## APZ42_027184 – Protein LSM14 B, Daphnia magna

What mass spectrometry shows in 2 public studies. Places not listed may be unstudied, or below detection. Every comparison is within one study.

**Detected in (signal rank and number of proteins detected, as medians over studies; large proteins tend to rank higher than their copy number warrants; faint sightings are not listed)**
whole organism; #410 of 2300 (1 study)
whole body; #820 of 4400 (1 study)
gut; #1800 of 5000 (1 study)